== COLGALT1 (collagen beta(1-O)galactosyltransferase 1), Equus caballus ==

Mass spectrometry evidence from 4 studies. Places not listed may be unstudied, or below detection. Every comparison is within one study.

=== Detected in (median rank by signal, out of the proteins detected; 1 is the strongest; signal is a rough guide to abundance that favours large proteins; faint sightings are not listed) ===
* myofibroblasts  no. 930 of 3200 (1 study)
* articular cartilage  no. 1300 of 3000 (1 study)
* right atrium  no. 2400 of 4800 (1 study)
* right ventricle  no. 2700 of 4600 (1 study)
* left atrium  no. 2700 of 4500 (1 study)
* deep digital flexor tendon  no. 2500 of 3900 (1 study)
* left ventricle  no. 2900 of 4500 (1 study)

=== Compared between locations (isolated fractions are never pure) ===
* superficial digital flexor tendon vs common digital extensor tendon [Equus caballus]: 1.6x lower (n=19)